Title: I79_009453, Clathrin interactor 1 in Cricetulus griseus

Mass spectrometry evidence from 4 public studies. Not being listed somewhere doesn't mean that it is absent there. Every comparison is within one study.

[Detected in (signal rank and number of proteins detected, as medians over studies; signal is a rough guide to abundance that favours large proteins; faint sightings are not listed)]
• CHO-K1 cells | no. 1600 of 4400 (3 studies, 1200 to 2000)
• CHO-K1GS cells | no. 1900 of 4700 (1 study)

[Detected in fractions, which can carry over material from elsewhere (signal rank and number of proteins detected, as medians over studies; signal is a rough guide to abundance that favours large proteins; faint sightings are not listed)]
• CHO cells, subcellular fractions pooled | no. 1100 of 4600 (1 study)